**Protein artemis (Dclre1c) in Mus musculus**

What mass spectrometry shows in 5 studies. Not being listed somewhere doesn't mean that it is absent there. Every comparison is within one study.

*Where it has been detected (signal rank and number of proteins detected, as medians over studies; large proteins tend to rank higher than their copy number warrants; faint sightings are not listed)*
- B cells — no. 3500 of 7500 (1 study)

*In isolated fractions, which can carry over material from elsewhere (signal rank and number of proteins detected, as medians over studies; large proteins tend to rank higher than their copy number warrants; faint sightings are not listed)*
- embryonic stem cells, chromatin — no. 2100 of 7900 (1 study)

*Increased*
- mouse embryonic stem cells (E14TG2a) differentiated towards epiblast-like cells | 48 h of epiblast-like cell induction vs untreated | 2.2x (n=4)
- immortalized adult-derived mouse microglial (IMG) cells | LPS (24 h) vs untreated, in wild type cells | 1.5x (n=3)

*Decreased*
- mouse embryonic stem cells (E14TG2a) differentiated towards epiblast-like cells | 72 h of epiblast-like cell induction vs untreated | quantified only in 0 min (n=4)

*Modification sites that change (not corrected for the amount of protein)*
- S527 phosphorylation (Q8K4J0): mouse Ba/F3 pro-B cells expressing JAK2 | JAK2 V617F vs wild-type JAK2, both untreated | 2.6x lower (n=4)
- S527 phosphorylation (Q8K4J0): mouse Ba/F3 pro-B cells expressing JAK2 | ruxolitinib and EPO vs EPO alone, wild-type JAK2 | 1.7x lower (n=4)